# Leaf proteome of well-watered drought-tolerant popcorn line L71 (Zea mays var. everta) (1 to 213 of 1709)

This is the fully irrigated leaf proteome of L71, a popcorn inbred line previously selected for tolerance to limited soil water. Plants grew in perlite–peat substrate in long tubes until grain filling. Pooled leaves were extracted with TCA/acetone and analysed by label-free ion-mobility mass spectrometry.

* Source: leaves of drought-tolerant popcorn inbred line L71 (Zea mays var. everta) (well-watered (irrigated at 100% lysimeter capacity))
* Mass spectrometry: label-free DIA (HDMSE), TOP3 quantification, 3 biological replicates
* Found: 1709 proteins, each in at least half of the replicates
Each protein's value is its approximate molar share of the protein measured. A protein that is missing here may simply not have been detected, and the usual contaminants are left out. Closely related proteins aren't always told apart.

* LOC100272890 (Oxygen evolving complex 33kDa subunit): 1.1%
* ATPB (ATP synthase subunit beta, chloroplastic): 0.97%
* ZEAMMB73_Zm00001d034543 (Photosystem I reaction center subunit II): 0.9%
* LOC100281879 (Chlorophyll a-b binding protein, chloroplastic): 0.76%
* LOC107648855 (Oxygen-evolving enhancer protein 2-1 chloroplastic): 0.76%
* ZEAMMB73_Zm00001d046786 (Chlorophyll a-b binding protein, chloroplastic): 0.75%
* LOC542372 (Phosphoenolpyruvate carboxylase): 0.73%
* glp1 (Germin-like protein): 0.72%
* LOC100283327 (Photosystem I reaction center subunit IV A): 0.71%
* PSAC (Photosystem I iron-sulfur center): 0.7%
* LOC100273196 (Fructose-bisphosphate aldolase): 0.67%
* Lhcb4*1 (Chlorophyll a-b binding protein, chloroplastic): 0.66%
* RBS (Ribulose bisphosphate carboxylase small chain, chloroplastic): 0.63%
* LOC100285487 (Peptidylprolyl isomerase): 0.63%
* LOC100279574 (Ribulose bisphosphate carboxylase small chain): 0.62%
* PSBQ1 (Oxygen-evolving enhancer protein 3-1, chloroplastic): 0.58%
* ZEAMMB73_Zm00001d046184 (Peroxidase): 0.56%
* CB21 (Chlorophyll a-b binding protein 1, chloroplastic): 0.56%
* ZEAMMB73_Zm00001d038579 (Phosphoglycerate kinase): 0.54%
* RBL (Ribulose bisphosphate carboxylase large chain): 0.52%
* LOC542320 (Chlorophyll a-b binding protein, chloroplastic): 0.52%
* PSBB (Photosystem II CP47 reaction center protein): 0.5%
* LOC118475437 (Photosystem II D2 protein): 0.49%
* ZEAMMB73_Zm00001d014564 (Oxygen-evolving enhancer protein 1-1 chloroplastic): 0.48%
* LOC100272927 (Inorganic diphosphatase): 0.48%
* ZEAMMB73_Zm00001d018386 (Aspartate transaminase): 0.47%
* ATPA (ATP synthase subunit alpha, chloroplastic): 0.47%
* LOC542290 (Glyceraldehyde-3-phosphate dehydrogenase): 0.47%
* LOC542126 (Photosystem II subunit PsbS1): 0.46%
* ZEAMMB73_Zm00001d034283 (Photosystem I reaction center subunit III): 0.45%
* ZEAMMB73_Zm00001d005973 (Carboxypeptidase): 0.45%
* G3PC1 (Glyceraldehyde-3-phosphate dehydrogenase 1, cytosolic): 0.45%
* ENO1 (Enolase 1): 0.44%
* LOC100273354 (Plastoquinol--plastocyanin reductase): 0.44%
* MDHP (Malate dehydrogenase): 0.44%
* LOC100285887 (L-ascorbate peroxidase): 0.44%
* LOC100282643 (Ferredoxin--NADP reductase, chloroplastic): 0.42%
* MDHC (Malate dehydrogenase, cytoplasmic): 0.41%
* LOC100286020 (Photosystem I reaction center subunit psaK, chloroplastic): 0.41%
* LOC100191222 (Triosephosphate isomerase): 0.41%
* A0A1X7YHV0 (Malic enzyme): 0.4%
* ZEAMMB73_Zm00001d036370 (Chitinase): 0.39%
* H43 (Histone H4.3): 0.39%
* LOC100282665 (FAD/NAD(P)-binding oxidoreductase): 0.38%
* LOC100273479 (Peroxidase): 0.38%
* CB22 (Chlorophyll a-b binding protein, chloroplastic): 0.37%
* PSAB (Photosystem I P700 chlorophyll a apoprotein A2): 0.37%
* PPDK1 (Pyruvate, phosphate dikinase 1, chloroplastic): 0.37%
* L-FNRII (Ferredoxin--NADP reductase, chloroplastic): 0.37%
* RCA (Ribulose bisphosphate carboxylase/oxygenase activase, chloroplastic): 0.37%
* CYF (Cytochrome f): 0.37%
* PSBA (Photosystem II protein D1): 0.37%
* HrBP1 (Harpin binding protein 1): 0.36%
* ZEAMMB73_Zm00001d003429 (Glyceraldehyde-3-phosphate dehydrogenase): 0.36%
* PSBC (Photosystem II CP43 reaction center protein): 0.36%
* ZEAMMB73_Zm00001d021526 (Nucleoside diphosphate kinase): 0.35%
* PSAN (Photosystem I reaction center subunit N, chloroplastic): 0.33%
* LOC100272974 (Thylakoid lumenal 29 kDa protein chloroplastic): 0.32%
* LOC100282052 (Glutaredoxin-dependent peroxiredoxin): 0.32%
* A0A3B6UD72 (Photosystem I P700 chlorophyll a apoprotein A1): 0.31%
* LOC100274579 (Phosphoglycerate kinase): 0.31%
* TRXM (Thioredoxin M-type, chloroplastic): 0.31%
* LOC100283690 (Thioredoxin-dependent peroxiredoxin): 0.31%
* ZEAMMB73_Zm00001d018779 (Oxygen-evolving enhancer protein 2-1 chloroplastic): 0.31%
* A0A1X7YHF8 (Multifunctional fusion protein): 0.3%
* LOC542718 (Glyceraldehyde-3-phosphate dehydrogenase): 0.3%
* ZEAMMB73_Zm00001d019648 (RNA-binding protein CP31B chloroplastic): 0.29%
* KADC (Adenylate kinase, chloroplastic): 0.29%
* LOC100217217 (Thioredoxin-dependent peroxiredoxin): 0.29%
* ZEAMMB73_Zm00001d042117 (Pyrroline-5-carboxylate reductase): 0.29%
* ZEAMMB73_Zm00001d046553 (Fructose-bisphosphate aldolase): 0.29%
* glucA (Beta-1,3-glucanase): 0.28%
* LOC542321 (Chlorophyll a-b binding protein, chloroplastic): 0.28%
* PER42 (Peroxidase 42): 0.27%
* LOC103629299 (Peptidyl-prolyl cis-trans isomerase): 0.27%
* LOC103629356 (Plastocyanin): 0.26%
* CYB6 (Cytochrome b6): 0.26%
* LOC100275493 (Carbonic anhydrase): 0.26%
* LOC103627222 (Peptidyl-prolyl cis-trans isomerase): 0.26%
* ZEAMMB73_Zm00001d021421 (UTP--glucose-1-phosphate uridylyltransferase): 0.26%
* LOC100284154 (Chlorophyll a-b binding protein, chloroplastic): 0.24%
* LOC542525 (Chitinase chem5): 0.24%
* ZEAMMB73_Zm00001d016691 (Copper transport protein CCH): 0.24%
* PROF4 (Profilin-4): 0.24%
* LOC100285398 (Beta-propeller domain of methanol dehydrogenase type): 0.23%
* LOC100193299 (MD-2-related lipid recognition domain-containing protein / ML domain-containing protein): 0.23%
* ZEAMMB73_Zm00001d033666 (Putative plastid-lipid-associated protein 4 chloroplastic): 0.23%
* LOC100194029 (NAD(P)-binding Rossmann-fold superfamily protein): 0.22%
* PSBQ2 (Oxygen-evolving enhancer protein 3-2, chloroplastic): 0.22%
* ZEAMMB73_Zm00001d042022 (Peroxidase): 0.22%
* ZEAMMB73_Zm00001d022630 (Extracellular ribonuclease LE): 0.22%
* LOC100501585 (Monodehydroascorbate reductase homolog1): 0.22%
* ZEAMMB73_Zm00001d034969 (Acyl-CoA N-acyltransferase (NAT) superfamily protein): 0.22%
* LOC100274264 (Malate dehydrogenase): 0.22%
* ZEAMMB73_Zm00001d039772 (Carboxypeptidase): 0.21%
* ZEAMMB73_Zm00001d033591 (Heat shock 70 kDa protein 6 chloroplastic): 0.21%
* LOC100193892 (50S ribosomal protein L3-1 chloroplastic): 0.21%
* LOC100273752 (Chlorophyll a-b binding protein, chloroplastic): 0.21%
* LOC100282887 (Peptidyl-prolyl cis-trans isomerase): 0.21%
* ZEAMMB73_Zm00001d052321 (Macrophage migration inhibitory factor): 0.21%
* ATPBM (ATP synthase subunit beta, mitochondrial): 0.21%
* LOC100501458 (Histone H2B): 0.21%
* ZEAMMB73_Zm00001d032608 (Alpha-galactosidase): 0.21%
* LOC100502113 (Histone H3): 0.2%
* LOC103625729 (DPP6 N-terminal domain-like protein): 0.2%
* ZEAMMB73_Zm00001d007267 (Chlorophyll a-b binding protein, chloroplastic): 0.2%
* PSAH (Photosystem I reaction center subunit VI, chloroplastic): 0.2%
* ZEAMMB73_Zm00001d013039 (Photosystem I subunit d1): 0.2%
* ZEAMMB73_Zm00001d014030 (Malate dehydrogenase): 0.19%
* ZEAMMB73_Zm00001d031657 (Purple acid phosphatase): 0.19%
* ATPG (ATP synthase subunit gamma, chloroplastic): 0.19%
* ZEAMMB73_Zm00001d046449 (Elongation factor 1-alpha9): 0.19%
* LOC100217145 (Peptidylprolyl isomerase): 0.19%
* LOC100193705 (Alanine aminotransferase 2 mitochondrial): 0.19%
* LOC100281199 (Chloroplast oxygen-evolving complex/thylakoid lumenal 25.6kDa protein): 0.19%
* ZEAMMB73_Zm00001d019518 (Photosystem I reaction center subunit IV A): 0.19%
* LOC103631990 (Protein containing PDZ domain a K-box domain and a TPR region): 0.18%
* LOC100281791 (Chlorophyll a-b binding protein, chloroplastic): 0.18%
* LOC100383080 (PSI subunit V): 0.18%
* LOC100381923 (Leucine aminopeptidase 2 chloroplastic): 0.18%
* LOC100194054 (Thylakoid lumenal 17.4 kDa protein chloroplastic): 0.18%
* ZEAMMB73_Zm00001d035646 (Protein kinase): 0.18%
* PSBH (Photosystem II reaction center protein H): 0.18%
* LOC100282598 (Vacuolar proton pump subunit B): 0.18%
* L-FNRI (Ferredoxin--NADP reductase, chloroplastic): 0.18%
* ZEAMMB73_Zm00001d030046 (ATP-dependent DNA helicase): 0.18%
* LOC100276695 (Osmotin-like protein OSM34): 0.18%
* LOC541828 (Glutathione transferase): 0.18%
* LOC100280410 (Chlorophyll a-b binding protein, chloroplastic): 0.17%
* LOC541990 (Glutathione transferase): 0.17%
* ZEAMMB73_Zm00001d046940 (Peptidylprolyl isomerase): 0.17%
* LOC100037748 (Elongation factor 1-alpha): 0.17%
* LOC100192599 (Rhodanese-like domain-containing protein 4 chloroplastic): 0.17%
* DHAR3 (Dehydroascorbate reductase): 0.17%
* ZEAMMB73_Zm00001d024245 (Glyoxalase I): 0.17%
* LOC100282512 (Chlorophyll a-b binding protein, chloroplastic): 0.16%
* ZEAMMB73_Zm00001d050666 (Thioredoxin-dependent peroxiredoxin): 0.16%
* ZEAMMB73_Zm00001d018810 ((S)-2-hydroxy-acid oxidase): 0.16%
* ZEAMMB73_Zm00001d039059 (Protease Do-like 1 chloroplastic): 0.16%
* LOC100273935 (Germin-like protein): 0.16%
* LOC100282566 (ATP synthase B chain): 0.16%
* LOC100193482 (Glutamate-1-semialdehyde 2,1-aminomutase): 0.16%
* LOC100273729 (SOUL heme-binding family protein): 0.15%
* LOC100192792 (Histone H2B): 0.15%
* GLNA3 (Glutamine synthetase root isozyme 3): 0.15%
* ZEAM (Zeamatin): 0.15%
* ZEAMMB73_Zm00001d042840 (Sedoheptulose-17-bisphosphatase chloroplastic): 0.15%
* LOC100280321 (Cysteine synthase): 0.15%
* LOC100282845 (Phosphoribulokinase): 0.15%
* LOC732806 (Restorer of fertility2): 0.15%
* ZEAMMB73_Zm00001d028630 (Heat shock cognate 70 kDa protein 2): 0.15%
* ZEAMMB73_Zm00001d047479 (Superoxide dismutase): 0.15%
* LOC100281646 (Photosystem II 10 kDa polypeptide, chloroplastic): 0.15%
* LOC100216767 (D-fructose-1,6-bisphosphate 1-phosphohydrolase): 0.15%
* ZEAMMB73_Zm00001d053675 (Lipoxygenase): 0.14%
* A0A1X7YHM1 (LRRNT_2 domain-containing protein): 0.14%
* TKTC (Transketolase, chloroplastic): 0.14%
* E13B (Glucan endo-1,3-beta-glucosidase, acidic isoform): 0.14%
* LOC100194018 (USP family protein): 0.14%
* LOC100283417 (Peptidylprolyl isomerase): 0.14%
* IF5A (Eukaryotic translation initiation factor 5A): 0.14%
* LOC100193874 (60S ribosomal protein L23): 0.14%
* ZEAMMB73_Zm00001d018734 (Pathogenesis-related protein 1): 0.14%
* LOC541986 (Glutathione reductase): 0.14%
* HGGL2 (4-hydroxy-7-methoxy-3-oxo-3,4-dihydro-2H-1,4-benzoxazin-2-yl glucoside beta-D-glucosidase 2, chloroplastic): 0.14%
* LOC103653165 (Ferredoxin): 0.14%
* pco103560(319) (Protein P21): 0.14%
* ZEAMMB73_Zm00001d028735 (Isopropylmalate dehydrogenase1): 0.13%
* LOC103639054 (40S ribosomal protein S19): 0.13%
* PSBE (Cytochrome b559 subunit alpha): 0.13%
* LOC100284078 (Plastid-lipid-associated protein 2): 0.13%
* ZEAMMB73_Zm00001d006871 (40S ribosomal protein SA): 0.13%
* ZEAMMB73_Zm00001d020808 (Peroxidase): 0.13%
* LOC100277261 (50S ribosomal protein L12-1): 0.13%
* LOC542438 (Cysteine synthase): 0.13%
* LOC541983 (Polyamine oxidase1): 0.13%
* ZEAMMB73_Zm00001d028670 (Photosynthetic NDH subunit of lumenal location 1 chloroplastic): 0.13%
* LOC542370 (Catalase): 0.13%
* LOC103640889 (Thioredoxin M-type, chloroplastic): 0.13%
* LOC100283392 (Glutaredoxin-dependent peroxiredoxin): 0.13%
* ZEAMMB73_Zm00001d048324 (Ribulose-phosphate 3-epimerase): 0.13%
* ZEAMMB73_Zm00001d049409 (Aconitate hydratase): 0.13%
* LOC103639279 (L-ascorbate peroxidase): 0.13%
* NDHJ (NAD(P)H-quinone oxidoreductase subunit J, chloroplastic): 0.13%
* ENO2 (Enolase 2): 0.13%
* LOC100284455 (Germin-like protein): 0.13%
* ZEAMMB73_Zm00001d053223 (L-ascorbate peroxidase): 0.12%
* LOC100282938 (Fibrillin1): 0.12%
* ZEAMMB73_Zm00001d015976 (Putative lactoylglutathione lyase chloroplastic): 0.12%
* LOC100282037 (Tat pathway signal sequence family protein): 0.12%
* CB29 (Chlorophyll a-b binding protein M9, chloroplastic): 0.12%
* LOC542476 (L-ascorbate peroxidase): 0.12%
* TPIS (Triosephosphate isomerase, cytosolic): 0.12%
* ADT1 (ADP,ATP carrier protein 1, mitochondrial): 0.12%
* LOC100284040 (Elongation factor Tu): 0.12%
* LOC100284847 (Photosystem I reaction center subunit V, chloroplastic): 0.12%
* LOC100283751 (Thylakoid lumenal 16.5 kDa protein chloroplastic): 0.12%
* LOC103651495 (PsbP domain-containing protein 5 chloroplastic): 0.12%
* LOC100282049 (Thylakoid lumenal 19 kDa protein): 0.12%
* LOC100216904 (Chaperonin): 0.12%
* LOC103643054 (Peptidylprolyl isomerase): 0.12%
* BX9 (DIMBOA UDP-glucosyltransferase BX9): 0.12%
* LOC100216609 (Succinate--CoA ligase): 0.12%
* LOC100282043 (Photosystem II repair protein PSB27-H1 chloroplastic): 0.12%
* LOC100193626 (Arginine decarboxylase): 0.12%
* LOC100191237 (Lactoylglutathione lyase): 0.12%
* NDK1 (Nucleoside diphosphate kinase 1): 0.12%
* RS11 (40S ribosomal protein S11): 0.11%
* ZEAMMB73_Zm00001d018069 (ATP synthase chloroplast subunit1): 0.11%
* ZEAMMB73_Zm00001d028471 (Phosphoenolpyruvate carboxykinase (ATP)): 0.11%
* RGP1 (Probable UDP-arabinopyranose mutase 1): 0.11%
* LOC100191681 (60S ribosomal protein L2): 0.11%
* TCTP (Translationally-controlled tumor protein homolog): 0.11%

Photosynthetic machinery dominates, from the oxygen-evolving complex and photosystem I subunits to chloroplast ATP synthase and Rubisco. C4 cycle enzymes are also near the top: phosphoenolpyruvate carboxylase, pyruvate phosphate dikinase, malate dehydrogenase and malic enzyme. This fits the NADP-malic enzyme type of C4 photosynthesis used by maize.